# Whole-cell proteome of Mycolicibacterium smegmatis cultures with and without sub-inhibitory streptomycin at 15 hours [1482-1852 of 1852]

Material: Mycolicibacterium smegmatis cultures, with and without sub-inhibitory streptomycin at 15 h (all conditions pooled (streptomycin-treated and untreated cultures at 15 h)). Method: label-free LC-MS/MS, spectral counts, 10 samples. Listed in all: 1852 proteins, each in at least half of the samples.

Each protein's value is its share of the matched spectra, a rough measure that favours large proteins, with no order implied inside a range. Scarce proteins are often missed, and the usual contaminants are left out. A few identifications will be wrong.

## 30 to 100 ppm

| gene | protein |
| --- | --- |
| aac | Aminoglycoside 2'-N-acetyltransferase |
| acyP | Acylphosphatase |
| coaBC | Coenzyme A biosynthesis bifunctional protein CoaBC |
| cobA | uroporphyrin-III C-methyltransferase |
| cobM | precorrin-4 C11-methyltransferase |
| cobU | Cobinamide kinase / cobinamide phosphate guanyltransferase |
| dop | Pup deamidase/depupylase |
| dprE2 | Decaprenylphosphoryl-2-keto-beta-D-erythro-pentose reductase |
| dxs | 1-deoxy-D-xylulose-5-phosphate synthase |
| eccB1 | ESX-1 secretion system ATPase EccB1 |
| espG1 | ESX-1 secretion-associated protein EspG1 |
| fabG | 3-oxoacyl-(acyl-carrier-protein) reductase |
| fbiA | Phosphoenolpyruvate transferase |
| fbiD | Phosphoenolpyruvate guanylyltransferase |
| folE | GTP cyclohydrolase I |
| ftsE | cell division ATP-binding protein FtsE |
| glfT2 | Galactofuranosyltransferase GlfT2 |
| hemA | Glutamyl-tRNA reductase |
| hisH | imidazole glycerol phosphate synthase, glutamine amidotransferase subunit |
| hisI | Phosphoribosyl-AMP cyclohydrolase |
| hutI | Imidazolonepropionase |
| lipA | Lipoyl synthase |
| mmpl4a | Mmp14a protein |
| mmpL4b | putative transport protein |
| MSMEG_0029 | anthranilate synthase component 2 |
| MSMEG_0050 | Cell wall synthesis protein Wag31 |
| MSMEG_0085 | PTS system, Fru family protein, IIABC components |
| MSMEG_0089 | chromosome condensation protein |
| MSMEG_0091 | putative transcriptional regulator |
| MSMEG_0118 | Zinc finger CGNR domain-containing protein |
| MSMEG_0120 | probable transcriptional regulatory protein |
| MSMEG_0121 | rhamnolipids biosynthesis 3-oxoacyl-[acyl-carrier-protein] reductase |
| MSMEG_0139 | mce-family protein mce1f |
| MSMEG_0203 | IS1096, tnpR protein |
| MSMEG_0209 | ribonuclease inhibitor |
| MSMEG_0237 | ISMsm3, transposase |
| MSMEG_0268 | transcriptional regulator, GntR family protein |
| MSMEG_0269 | 3-oxoacyl-[acyl-carrier-protein] reductase |
| MSMEG_0272 | propanediol utilization protein PduA |
| MSMEG_0291 | Dioxygenase, TauD/TfdA family protein |
| MSMEG_0320 | putative phosphotriesterase |
| MSMEG_0338 | acyl-CoA dehydrogenase fadE12 |
| MSMEG_0363 | TetR-family protein regulatory protein |
| MSMEG_0387 | Rmt2 protein |
| MSMEG_0408 | type I modular polyketide synthase |
| MSMEG_0409 | Condensation domain protein |
| MSMEG_0426 | transcriptional regulator, GntR family protein |
| MSMEG_0436 | allophanate hydrolase subunit 1 |
| MSMEG_0480 | transcriptional regulator, GntR family protein |
| MSMEG_0491 | transcriptional regulator, LacI family protein |
| MSMEG_0505 | probable sugar ABC transporter, substrate-binding protein, putative |
| MSMEG_0593 | LUD domain-containing protein |
| MSMEG_0638 | Conserved hypothetical proline and threonine rich protein |
| MSMEG_0672 | GAF domain-containing protein |
| MSMEG_0674 | ErfK/YbiS/YcfS/YnhG family protein |
| MSMEG_0679 | DUF7159 domain-containing protein |
| MSMEG_0684 | aldehyde oxidase and xanthine dehydrogenase, molybdopterin binding |
| MSMEG_0688 | aspartate aminotransferase |
| MSMEG_0695 | isoniazid inductible protein IniA |
| MSMEG_0696 | alanine-rich protein |
| MSMEG_0764 | Na+/H+ antiporter |
| MSMEG_0767 | Lumazine-binding protein |
| MSMEG_0821 | glutamyl-tRNA(Gln) amidotransferase subunit A |
| MSMEG_0823 | Septum formation-related domain-containing protein |
| MSMEG_0839 | ATP-dependent protease La (LON) domain subfamily protein |
| MSMEG_0862 | molybdopterin biosynthesis protein MoeA |
| MSMEG_0866 | DNA or RNA helicase of superfamily protein II |
| MSMEG_0887 | Chorismate synthase |
| MSMEG_0897 | Four-carbon acid sugar kinase family protein |
| MSMEG_0916 | transcriptional regulator, TetR family protein |
| MSMEG_0923 | DUF2993 domain-containing protein |
| MSMEG_0934 | Histidine kinase |
| MSMEG_0951 | glutaredoxin 2 |
| MSMEG_0970 | phosphoglycerate mutase family protein |
| MSMEG_0976 | Uncharacterized protein |
| MSMEG_0982 | immunogenic protein |
| MSMEG_0992 | 2-nitropropane dioxygenase, NPD |
| MSMEG_1001 | Acetyltransferase, gnat family protein, putative |
| MSMEG_1017 | Glutaredoxin-like protein NrdH |
| MSMEG_1027 | Luciferase-like domain-containing protein |
| MSMEG_1077 | Cell entry (Mce) related family protein |
| MSMEG_1114 | short chain dehydrogenase |
| MSMEG_1138 | alcohol dehydrogenase 1 |
| MSMEG_1180 | N-carbamoyl-L-amino acid hydrolase |
| MSMEG_1184 | serine esterase, cutinase family protein |
| MSMEG_1191 | DUF5652 domain-containing protein |
| MSMEG_1200 | serine/threonine-protein kinase PknD |
| MSMEG_1216 | ABC-type transport system periplasmic substrate-binding protein |
| MSMEG_1226 | sulfatase-modifying factor 1 |
| MSMEG_1236 | Mpr protein |
| MSMEG_1244 | Uncharacterized protein |
| MSMEG_1245 | phosphoadenosine phosphosulfate reductase |
| MSMEG_1247 | DUF3320 domain-containing protein |
| MSMEG_1252 | DNA helicase |
| MSMEG_1263 | Uncharacterized protein |
| MSMEG_1291 | putative oxidoreductase |
| MSMEG_1353 | ABC1 family protein |
| MSMEG_1370 | 2-deoxy-scyllo-inosamine dehydrogenase |
| MSMEG_1371 | Mannose-6-phosphate isomerase |
| MSMEG_1434 | SnoaL-like domain-containing protein |
| MSMEG_1577 | tRNA threonylcarbamoyladenosine biosynthesis protein TsaE |
| MSMEG_1598 | ATP-dependent transcriptional regulator |
| MSMEG_1599 | RNA polymerase sigma-70 factor |
| MSMEG_1601 | DUF5319 domain-containing protein |
| MSMEG_1639 | Uncharacterized protein |
| MSMEG_1650 | methyltransferase type 11 |
| MSMEG_1655 | Hydrolase, alpha/beta fold family protein, putative |
| MSMEG_1739 | enoyl-CoA hydratase/isomerase family protein |
| MSMEG_1763 | leucine-responsive regulatory protein |
| MSMEG_1771 | Methylase, putative |
| MSMEG_1773 | Iron-containing redox enzyme family protein |
| MSMEG_1827 | Hydrolase, nudix family protein, putative |
| MSMEG_1852 |  |
| MSMEG_1870 | ADP-ribosyltransferse |
| MSMEG_1887 | PASTA domain-containing protein |
| MSMEG_1894 | short chain dehydrogenase |
| MSMEG_1919 | Transcription factor WhiB |
| MSMEG_1927 | cobyrinic Acid a,c-diamide synthase |
| MSMEG_2019 | short-chain dehydrogenase/reductase SDR |
| MSMEG_2066 | SnoaL-like domain-containing protein |
| MSMEG_2127 | Uroporphyrin-III C-methyltransferase |
| MSMEG_2128 | malonyl CoA decarboxylase |
| MSMEG_2132 | acyl carrier protein Acp |
| MSMEG_2164 | transcriptional regulator, putative |
| MSMEG_2173 | GntR-family protein transcriptional regulator |
| MSMEG_2197 | FAD-dependent oxidoreductase 2 FAD binding domain-containing protein |
| MSMEG_2204 | Carveol dehydrogenase ((+)-trans-carveol dehydrogenase) |
| MSMEG_2225 | transcriptional regulator, TetR family protein |
| MSMEG_2363 | amino acid-binding ACT |
| MSMEG_2396 | Uncharacterized protein |
| MSMEG_2417 | Metal-binding protein, possibly nucleic-acid binding protein |
| MSMEG_2433 | D-alanyl-D-alanine carboxypeptidase |
| MSMEG_2465 | adenine deaminase |
| MSMEG_2467 | Transketolase, central region |
| MSMEG_2475 | putative oxidoreductase YdbC |
| MSMEG_2498 | DUF3830 domain-containing protein |
| MSMEG_2500 | Uncharacterized protein |
| MSMEG_2506 | carboxyvinyl-carboxyphosphonate phosphorylmutase |
| MSMEG_2512 | lactate 2-monooxygenase |
| MSMEG_2571 | cupin 2, conserved barrel |
| MSMEG_2597 | aldehyde dehydrogenase |
| MSMEG_2620 | Glyoxalase-like domain-containing protein |
| MSMEG_2630 | DHH family protein |
| MSMEG_2634 | SsuA/THI5-like domain-containing protein |
| MSMEG_2690 | DNA translocase FtsK |
| MSMEG_2736 | GTP-binding protein |
| MSMEG_2768 | OB-fold nucleic acid binding domain protein |
| MSMEG_2773 | putative RNA methyltransferase |
| MSMEG_2778 | ribonuclease D |
| MSMEG_2792 | Clp amino terminal domain protein |
| MSMEG_2820 | Uncharacterized protein |
| MSMEG_2868 | transcriptional regulator, PadR family protein |
| MSMEG_2919 | 2-dehydropantoate 2-reductase |
| MSMEG_2924 | permease binding-protein component |
| MSMEG_2929 | thioesterase family protein |
| MSMEG_2963 | bacterial extracellular solute-binding protein, family protein 5 |
| MSMEG_3020 | DUF3097 domain-containing protein |
| MSMEG_3024 | NovD |
| MSMEG_3031 | shikimate kinase |
| MSMEG_3042 | PyrR bifunctional protein |
| MSMEG_3108 | ABC transporter, ATPase subunit |
| MSMEG_3113 | carbohydrate kinase, fggy |
| MSMEG_3119 | ABC transporter, ATP-binding subunit |
| MSMEG_3148 | DUF58 domain-containing protein |
| MSMEG_3170 | conserved domain protein |
| MSMEG_3193 | transcriptional regulator, TetR family protein |
| MSMEG_3216 | peroxiredoxin Q |
| MSMEG_3222 | prolipoprotein diacylglyceryl transferase |
| MSMEG_3242 | starvation-inducible DNA-binding protein or fine tangled pili major subunit |
| MSMEG_3244 | Uncharacterized protein |
| MSMEG_3250 | ABC transporter, ATP-binding protein |
| MSMEG_3281 | spermidine/putrescine ABC transporter ATP-binding subunit |
| MSMEG_3304 | succinate semialdehyde dehydrogenase |
| MSMEG_3336 | Hydrolase |
| MSMEG_3347 | nitrilase/cyanide hydratase and apolipoprotein N-acyltransferase |
| MSMEG_3372 | transcriptional regulator, ArsR family protein |
| MSMEG_3379 | 2-deoxy-D-gluconate 3-dehydrogenase |
| MSMEG_3381 | acyl carrier protein phosphodiesterase |
| MSMEG_3400 | glutamyl-tRNA(Gln) amidotransferase subunit A |
| MSMEG_3411 | MOSC domain protein |
| MSMEG_3415 | MarR-family protein regulatory protein |
| MSMEG_3426 | short chain dehydrogenase |
| MSMEG_3464 | alcohol dehydrogenase |
| MSMEG_3472 | Uracil phosphoribosyltransferase |
| MSMEG_3482 | Intersectin-EH binding protein Ibp1 |
| MSMEG_3495 | MmpS5 protein |
| MSMEG_3534 | 4-hydroxybenzoyl-CoA thioesterase |
| MSMEG_3538 | cyclopropane-fatty-acyl-phospholipid synthase 1 |
| MSMEG_3569 | EthD domain-containing protein |
| MSMEG_3576 | alpha-amylase 3 |
| MSMEG_3630 | transcriptional repressor, CopY family protein |
| MSMEG_3637 | CBS domain protein |
| MSMEG_3646 | transcriptional regulator, MerR family protein |
| MSMEG_3678 | Uncharacterized protein |
| MSMEG_3686 | Secreted protein |
| MSMEG_3738 | GTP-binding protein EngA |
| MSMEG_3750 | inorganic polyphosphate/ATP-NAD kinase (Poly(P)/ATP NADkinase) |
| MSMEG_3807 | TetR-type regulator |
| MSMEG_3817 | DUF402 domain-containing protein |
| MSMEG_3819 | Uncharacterized protein |
| MSMEG_3844 | lipid-transfer protein |
| MSMEG_3846 | phosphotransferase enzyme family protein |
| MSMEG_3848 | para-nitrobenzyl esterase |
| MSMEG_3863 | pyridoxamine 5'-phosphate oxidase family protein |
| MSMEG_3873 | cobalamin biosynthesis protein cobIJ |
| MSMEG_3880 | nitrilase/cyanide hydratase and apolipoprotein N-acyltransferase |
| MSMEG_3882 | glyoxalase family protein |
| MSMEG_3883 | 5'-3' exonuclease |
| MSMEG_3885 | DEAD/DEAH box helicase |
| MSMEG_3980 | transcriptional regulator, GntR family protein |
| MSMEG_4032 | zinc-binding alcohol dehydrogenase |
| MSMEG_4033 | TetR-family protein transcriptional regulator |
| MSMEG_4059 | haloacid dehalogenase, type II |
| MSMEG_4083 | putative monooxygenase |
| MSMEG_4084 | putative acyl-CoA dehydrogenase |
| MSMEG_4115 | 3-hydroxybutyryl-CoA dehydrogenase |
| MSMEG_4116 | 3-hydroxybutyryl-CoA dehydrogenase |
| MSMEG_4120 | CAIB/BAIF family protein |
| MSMEG_4121 | GntR-family protein transcriptional regulator |
| MSMEG_4128 | Methyltransferase type 12 domain-containing protein |
| MSMEG_4162 | Dihydrodipicolinate synthase family protein |
| MSMEG_4199 | Phospholipid-binding protein, PBP family |
| MSMEG_4220 | Pyridoxal phosphate homeostasis protein |
| MSMEG_4249 | Uncharacterized protein |
| MSMEG_4252 | Polyketide cyclase / dehydrase and lipid transport |
| MSMEG_4263 | ubiquinol-cytochrome c reductase cytochrome b subunit |
| MSMEG_4362 | universal stress protein family protein |
| MSMEG_4366 | serine/threonine-protein kinase PknD |
| MSMEG_4450 | alpha/beta hydrolase |
| MSMEG_4471 | MarR-family protein transcriptional regulator |
| MSMEG_4475 | LppP protein |
| MSMEG_4484 | putative conserved transmembrane protein |
| MSMEG_4487 | ferric uptake regulation protein |
| MSMEG_4488 | Hydrolase, nudix family protein |
| MSMEG_4489 | Uncharacterized protein |
| MSMEG_4495 | CBS domain protein |
| MSMEG_4561 | ABC Fe3+-siderophores transporter, periplasmic binding protein |
| MSMEG_4651 | AP endonuclease, family protein 2 |
| MSMEG_4653 | AP endonuclease, family protein 2 superfamily protein |
| MSMEG_4663 | protein IolB |
| MSMEG_4665 | IolE protein |
| MSMEG_4685 | oxidoreductase |
| MSMEG_4724 | oligoribonuclease |
| MSMEG_4752 | DUF3618 domain-containing protein |
| MSMEG_4762 | ABC transporter binding protein |
| MSMEG_4804 | Hemophore-related protein |
| MSMEG_4834 | L-carnitine dehydratase/bile acid-inducible protein F |
| MSMEG_4849 | carveol dehydrogenase |
| MSMEG_4910 | ATP-dependent Clp protease adaptor protein ClpS |
| MSMEG_4969 | two-component system response regulator |
| MSMEG_4974 | rrf2 family protein (putative transcriptional regulator) |
| MSMEG_5010 | Smu12A |
| MSMEG_5027 | glyoxalase family protein |
| MSMEG_5054 | ABC transporter, quaternary amine uptake transporter (QAT) family protein, substrate-binding protein |
| MSMEG_5216 | glyoxalase family protein |
| MSMEG_5221 | GCN5-related N-acetyltransferase |
| MSMEG_5236 | dienelactone hydrolase family protein |
| MSMEG_5238 | DUF4245 domain-containing protein |
| MSMEG_5243 | helix-turn-helix motif |
| MSMEG_5267 | glutaryl-CoA dehydrogenase |
| MSMEG_5319 | alkylhydroperoxidase AhpD core |
| MSMEG_5388 | Transposase |
| MSMEG_5430 | retinol dehydrogenase 13 |
| MSMEG_5452 | DUF5642 domain-containing protein |
| MSMEG_5491 | putative acyl-CoA dehydrogenase |
| MSMEG_5511 | von Willebrand factor, type A |
| MSMEG_5554 | antar domain protein |
| MSMEG_5568 | clavaldehyde dehydrogenase |
| MSMEG_5574 | substrate binding protein |
| MSMEG_5593 | pyruvate dehydrogenase |
| MSMEG_5615 | DUF985 domain-containing protein |
| MSMEG_5628 | Oxidoreductase, short chain dehydrogenase/reductase family protein |
| MSMEG_5671 | YbaK/prolyl-tRNA synthetase associated region |
| MSMEG_5678 | glyoxalase/bleomycin resistance protein/dioxygenase |
| MSMEG_5752 | Knr4/Smi1-like domain-containing protein |
| MSMEG_5775 | LytR/CpsA/Psr family protein |
| MSMEG_5835 | KsdD-like steroid dehydrogenase MSMEG_5835 |
| MSMEG_5878 | serine esterase, cutinase family protein |
| MSMEG_5907 | acyl-CoA dehydrogenase |
| MSMEG_5922 | lipid-transfer protein |
| MSMEG_5923 | acetyl-CoA acetyltransferase |
| MSMEG_5932 | DUF1214 domain-containing protein |
| MSMEG_5996 | acetyl-CoA acetyltransferase |
| MSMEG_6011 | short chain dehydrogenase |
| MSMEG_6015 | putative acyl-CoA dehydrogenase |
| MSMEG_6029 | Serine aminopeptidase S33 domain-containing protein |
| MSMEG_6040 | Secreted protein |
| MSMEG_6049 | secreted protein |
| MSMEG_6064 | Lipoprotein |
| MSMEG_6092 | Lsr2 protein |
| MSMEG_6098 | chalcone/stilbene synthase family protein |
| MSMEG_6099 | probable conserved transmembrane protein rich in alanine |
| MSMEG_6106 | epoxide hydrolase |
| MSMEG_6150 | 4-carboxymuconolactone decarboxylase |
| MSMEG_6182 | Transmembrane protein |
| MSMEG_6183 | serine protease |
| MSMEG_6201 | Transglycosylase |
| MSMEG_6224 | Retinal pigment epithelial membrane protein |
| MSMEG_6243 | response regulator receiver domain protein |
| MSMEG_6258 | nitroreductase family protein |
| MSMEG_6265 | transcriptional regulator |
| MSMEG_6273 | integral membrane protein |
| MSMEG_6277 | cobyric acid synthase |
| MSMEG_6281 | N-acetylmuramoyl-L-alanine amidase |
| MSMEG_6288 | Transmembrane protein |
| MSMEG_6303 | para-nitrobenzyl esterase |
| MSMEG_6320 | diol dehydrase gamma subunit |
| MSMEG_6321 | glycerol dehydratase large subunit |
| MSMEG_6327 | cytidine and deoxycytidylate deaminase family protein |
| MSMEG_6362 | quinone oxidoreductase |
| MSMEG_6381 | DUF1023 domain-containing protein |
| MSMEG_6469 | DUF427 domain-containing protein |
| MSMEG_6471 | glycine/D-amino acid oxidase |
| MSMEG_6481 | Prenyltransferase |
| MSMEG_6482 | secreted protein |
| MSMEG_6486 | Oxidoreductase, FAD/FMN-binding |
| MSMEG_6521 | sulfate/thiosulfate import ATP-binding protein CysA 2 |
| MSMEG_6560 | acyl dehydratase |
| MSMEG_6601 | Protein kinase |
| MSMEG_6605 | transcriptional regulatory protein |
| MSMEG_6628 | transcriptional regulator, TetR family protein |
| MSMEG_6649 | Methylenetetrahydrofolate reductase |
| MSMEG_6720 | epoxide hydrolase |
| MSMEG_6760 | Activator of Hsp90 ATPase homologue 1/2-like C-terminal domain-containing protein |
| MSMEG_6784 | beta-lactamase |
| MSMEG_6790 | AP endonuclease, family protein 2 |
| MSMEG_6862 | putative transcription regulator |
| MSMEG_6886 | transcriptional regulator |
| MSMEG_6902 | putative membrane protein |
| MSMEG_6906 | putative hydrolase |
| MSMEG_6911 | ABC transporter, ATP-binding protein GluA |
| MSMEG_6919 | proline-rich 28 kDa antigen |
| MSMEG_6923 | TIGR03084 family protein |
| MSMEG_6929 | integral membrane protein MviN, putative |
| MSMEG_6935 | N-acetylmuramoyl-L-alanine amidase |
| mtnN | MTA/SAH nucleosidase |
| murG | UDP-N-acetylglucosamine--N-acetylmuramyl-(pentapeptide) pyrophosphoryl-undecaprenol N-acetylglucosamine transferase |
| nrdR | Transcriptional repressor NrdR |
| obg | GTPase Obg |
| otsA | Trehalose-6-phosphate synthase |
| pafA | Pup--protein ligase |
| panE | 2-dehydropantoate 2-reductase |
| pcaC | 4-carboxymuconolactone decarboxylase domain protein |
| pcrA | ATP-dependent DNA helicase PcrA |
| PE35 | Uncharacterized PE family protein PE35 |
| ppc | Phosphoenolpyruvate carboxylase |
| ppm1 | Polyprenol monophosphomannose synthase |
| prmC | Release factor glutamine methyltransferase |
| proB | Glutamate 5-kinase |
| psd | Phosphatidylserine decarboxylase proenzyme |
| purF | amidophosphoribosyltransferase |
| pyk | pyruvate kinase |
| recR | Recombination protein RecR |
| rhaD | rhamnulose-1-phosphate aldolase/alcohol dehydrogenase |
| ribD | riboflavin biosynthesis protein RibD |
| ripA | Peptidoglycan endopeptidase RipA |
| rmlA | Glucose-1-phosphate thymidylyltransferase |
| rmlC | dTDP-4-dehydrorhamnose 3,5-epimerase |
| rnpA | ribonuclease P protein component |
| rpmB | ribosomal protein L28 |
| rpmF | Large ribosomal subunit protein bL32 |
| rsmH | Ribosomal RNA small subunit methyltransferase H |
| sdhC | succinate dehydrogenase, cytochrome b556 subunit |
| sepF | Cell division protein SepF |
| sir2 | NAD-dependent protein deacylase Sir2 |
| sun | ribosomal RNA small subunit methyltransferase B |
| tatB | Sec-independent protein translocase protein TatB |
| treZ | malto-oligosyltrehalose trehalohydrolase |
| uppS | Decaprenyl diphosphate synthase |
| uvrB | excinuclease ABC, B subunit |
| wrbA | NAD(P)H:quinone oxidoreductase, type IV |